Title: Prpf38a, Pre-mRNA-splicing factor 38B in Rattus norvegicus

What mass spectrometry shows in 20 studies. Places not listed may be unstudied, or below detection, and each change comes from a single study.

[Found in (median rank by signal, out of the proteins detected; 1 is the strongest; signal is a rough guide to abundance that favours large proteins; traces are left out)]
* heart primordium — #1700 of 7200 (1 study)
* thymus — #1400 of 3800 (1 study)
* primitive heart tube — #1900 of 7100 (1 study)
* R28 cells — #1800 of 4200 (1 study)
* INS-1 cells — #2300 of 5000 (1 study)
* atrial cardiomyocytes — #2200 of 4400 (1 study)
* INS-1E cells — #3400 of 10000 (1 study)
* NR8383 cells — #2800 of 6000 (1 study)
* bone marrow mesenchymal stromal cells — #3200 of 7300 (1 study)
* testis — #2900 of 5600 (1 study)
* astrocytes — #2400 of 3700 (1 study)
* PC12 cells — #2400 of 3600 (1 study)
* cortical neurons — #3000 of 4700 (1 study)
* heart — #3400 of 5500 (2 studies, 2200 to 4500)
* cultured neuronal cells — #3700 of 6300 (1 study)
* submandibular gland — #3200 of 4700 (1 study)
* kidney — #3800 of 6200 (2 studies, 3500 to 4000)
* lung — #4300 of 7600 (2 studies, 3100 to 5400)

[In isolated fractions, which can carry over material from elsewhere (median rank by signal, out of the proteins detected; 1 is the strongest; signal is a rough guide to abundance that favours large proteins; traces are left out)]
* INS-1E cells, nucleus — #680 of 9300 (1 study)

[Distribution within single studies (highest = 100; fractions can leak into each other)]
* fractions of INS-1E cells: nucleus 100, membranes 7, whole 7, cytoplasm 1

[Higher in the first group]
* 7-day myotubes vs undifferentiated myoblasts, in membrane-enriched fraction of rat L6 myoblast cell line differentiated into myotubes: 1.4-fold (n=3)

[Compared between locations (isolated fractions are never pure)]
* cytoplasm vs total lysate, in Rattus norvegicus INS-1E cells: 13-fold lower (n=3)
* nucleus vs total lysate, in Rattus norvegicus INS-1E cells: 12-fold higher (n=3)
* testis vs kidney, in Rattus norvegicus: 1.6-fold higher (n=4)

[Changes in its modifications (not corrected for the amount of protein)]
* S260 and/or S262 phosphorylation (D3ZGL5): hyperosmotic stress vs untreated, in differentiated rat L6 myotubes: 11-fold lower (n=3)